Small molecules in attached rat retina shortly after a sham eye procedure

Retinas were taken from the control eyes of adult male Brown Norway rats five minutes after a sham procedure. The procedure repeated every step used to detach the retina except the subretinal injection. Polar metabolites were measured by hydrophilic-interaction liquid chromatography and mass spectrometry in negative ion mode, with signals scaled to tissue protein.

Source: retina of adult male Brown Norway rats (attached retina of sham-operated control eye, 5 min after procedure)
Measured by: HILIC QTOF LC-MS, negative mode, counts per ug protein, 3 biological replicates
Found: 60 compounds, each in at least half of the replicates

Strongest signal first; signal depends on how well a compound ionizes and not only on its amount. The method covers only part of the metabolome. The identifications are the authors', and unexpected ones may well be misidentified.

Taurine
Valine
Stearic acid
Palmitic acid
Inosine
Oleic acid
Glucose
Glutamic acid
Glutamine
Xanthine
Tyrosine
Glutathione
Phenylalanine
Alanine
Creatine
Malic acid
Aspartic acid
Tryptophan
Hypoxanthine
Proline
Deoxyuridine
Glycerol 3-phosphate
Pantothenic acid
Phosphoserine
Adenine
Methionine
Ribulose 5-phosphate
Histidine
Homocysteic acid
UDP-N-acetylglucosamine
Glutathione disulfide
Threonine
Lysine
UDP-glucose
Creatinine
Glucose 6-phosphate
Arginine
Serine
Lactic acid
Succinic acid
GMP
Gluconic acid
ADP
Asparagine
Ornithine
AMP
GDP
Phenylpyruvic acid
NAD+
IMP
NADH
N-Acetylglucosamine 1-phosphate
UDP-glucuronic acid
NADPH
FAD
UMP
Acetyl-CoA
NADP+
3-Phosphoglyceric acid
Phosphocreatine

Taurine leads the list, which fits the retina, and photoreceptors in particular, being among the richest tissues in this amino sulfonic acid. Free stearic, palmitic and oleic acids rank high, but fatty acids ionize readily in negative mode and are also common background signals. Because these are ion intensities, not calibrated amounts, ranks partly reflect how well each compound ionizes; lactate, for example, ranks low even though the retina is strongly glycolytic.